Title: Ddt, D-dopachrome decarboxylase, Rattus norvegicus

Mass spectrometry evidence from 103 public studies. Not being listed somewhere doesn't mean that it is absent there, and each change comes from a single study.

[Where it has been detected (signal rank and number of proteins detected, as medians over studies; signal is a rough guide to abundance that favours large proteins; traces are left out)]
liver: no. 69 of 3000 (14 studies, middle half 56 to 190)
trigeminal ganglion: no. 110 of 4800 (1 study)
PC12 cells: no. 100 of 3600 (3 studies, 97 to 110)
cerebral cortex: no. 110 of 3900 (1 study)
spinal cord: no. 220 of 5500 (4 studies, 180 to 330)
primary hepatocytes: no. 160 of 2200 (1 study)
cultured neuronal cells: no. 280 of 6300 (1 study)
medial amygdala: no. 250 of 4500 (1 study)
submandibular gland: no. 280 of 4700 (1 study)
kidney: no. 300 of 4000 (6 studies, 64 to 830)
left ventricle: no. 350 of 5400 (1 study)
right atrium: no. 370 of 5700 (1 study)
left atrium: no. 370 of 5600 (1 study)
bone marrow mesenchymal stromal cells: no. 450 of 7300 (1 study)
right ventricle: no. 300 of 3200 (2 studies, 260 to 340)
ovary: no. 270 of 2400 (1 study)
prostate: no. 360 of 3900 (1 study)
tibialis anterior muscle: no. 150 of 640 (1 study)
muscle: no. 240 of 1400 (1 study)
hippocampus: no. 390 of 4000 (9 studies, middle half 300 to 660)
heart left ventricle: no. 350 of 3000 (4 studies, 310 to 1500)
medial prefrontal cortex: no. 420 of 4500 (1 study)
spinal dorsal horn: no. 260 of 1700 (1 study)
lung: no. 460 of 5100 (3 studies, 210 to 850)
kidney tubules: no. 530 of 5900 (1 study)
brain: no. 390 of 3200 (7 studies, 150 to 1900)
cardiomyocytes: no. 410 of 3500 (4 studies, 240 to 1500)
colon: no. 300 of 1800 (1 study)
frontal cortex: no. 570 of 5800 (2 studies, 120 to 1000)
nucleus accumbens: no. 630 of 5900 (2 studies, 560 to 700)
oligodendrocyte precursor cells: no. 520 of 3400 (1 study)
heart: no. 440 of 2100 (14 studies, middle half 320 to 560)
spleen: no. 500 of 2600 (1 study)
plantaris muscle: no. 330 of 1100 (1 study)
C6 cells: no. 380 of 1300 (1 study)
urine: no. 450 of 1900 (1 study)
cochlea: no. 470 of 2000 (1 study)
INS-1E cells: no. 540 of 2500 (1 study)
testis: no. 610 of 3000 (4 studies, 310 to 1600)
spermatids: no. 760 of 4200 (1 study)
bronchoalveolar lavage fluid: no. 260 of 470 (1 study)
NR8383 cells: no. 770 of 3700 (2 studies, 560 to 980)
spermatocytes: no. 860 of 4300 (1 study)
skeletal muscle: no. 680 of 2600 (2 studies, 640 to 730)
ependymal cells: no. 460 of 1100 (1 study)
cardiac fibroblasts: no. 720 of 2800 (1 study)
intestinal fluid: no. 300 of 480 (1 study)
Sertoli cells: no. 950 of 4400 (1 study)
INS-1 832/13 cells: no. 870 of 3200 (1 study)
visual cortex: no. 700 of 1900 (1 study)
cortical neurons: no. 940 of 3300 (2 studies, 780 to 1100)
NR8383 macrophages: no. 670 of 1300 (1 study)
cerebrospinal fluid: no. 630 of 990 (1 study)
cardiomyocyte-neuron co-culture: no. 1100 of 2500 (1 study)
INS-1 cells: no. 1700 of 5000 (1 study)
thymus: no. 1500 of 3800 (1 study)
primitive heart tube: no. 2400 of 7100 (1 study)
atrial cardiomyocytes: no. 1900 of 4400 (1 study)
glomerulus: no. 2300 of 6200 (1 study)
heart primordium: no. 2600 of 7200 (1 study)
RCS cells: no. 1800 of 3400 (1 study)
astrocytes: no. 2100 of 3700 (1 study)
lateral septum: no. 2200 of 3800 (1 study)
neurointermediate lobe of pituitary: no. 4500 of 6800 (1 study)

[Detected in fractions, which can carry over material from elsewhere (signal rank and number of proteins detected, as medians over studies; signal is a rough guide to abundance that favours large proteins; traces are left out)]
PC12 cells, culture medium: no. 100 of 1900 (1 study)
cultured neuronal cells, culture medium: no. 140 of 2900 (1 study)
liver, microsomes: no. 380 of 5400 (1 study)
primary hepatocytes, culture medium: no. 160 of 720 (1 study)
striatum, membranes: no. 440 of 2400 (1 study)
hippocampus, synaptosomes: no. 500 of 2100 (1 study)
frontal cortex, synaptosomes: no. 1400 of 6700 (1 study)

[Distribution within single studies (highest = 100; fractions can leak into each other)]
liver 100, heart 31, kidney 14, spleen 13, down to lung 7
kidney 100, testis 43, lung 34, skeletal muscle 24

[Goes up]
7-day myotubes vs undifferentiated myoblasts — membrane-enriched fraction of rat L6 myoblast cell line differentiated into myotubes — 1.6× (n=3)
ZSF1 obese HFpEF vs WKY control — liver of rats — 1.7× (n=5)

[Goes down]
bile acid diet (1% w/w, 10 days) vs control diet — colonic epithelial cells isolated from male Wistar Munich rats — 1.4× (n=5)
Torin1 vs untreated, Tex264 knockout — rat RCS chondrosarcoma cells — 1.6× (n=4)

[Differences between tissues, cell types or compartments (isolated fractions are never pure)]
brain vs liver — Rattus norvegicus — 6.3× lower (n=3)
cardiac fibroblasts vs cardiomyocytes — Rattus norvegicus — 1.7× lower (n=3)
cytoplasm vs total lysate — Rattus norvegicus INS-1E cells — 3× higher (n=3)
kidney vs lung — Rattus norvegicus — 2.3× higher (n=8, technical repeats)
kidney vs liver — Rattus norvegicus — 2.8× lower (n=3)
tubules vs glomeruli, after ex vivo perifusion — Rattus norvegicus — 3.5× higher (n=3)
liver vs brain — Rattus norvegicus — 7.5× higher (n=8, technical repeats)
lung vs kidney — Rattus norvegicus — 3.1× lower (n=4)
skeletal muscle vs liver, both fresh frozen — Rattus norvegicus — 4.8× lower (n=4)
skeletal muscle vs heart — Rattus norvegicus — 3.3× lower (n=8, technical repeats)
leg muscle vs kidney — Rattus norvegicus — 3.8× lower (n=4)
testis vs liver, both fresh frozen — Rattus norvegicus — 8.1× lower (n=4)
testis vs kidney — Rattus norvegicus — 2.3× lower (n=4)
testis vs liver — Rattus norvegicus — 5.4× lower (n=3)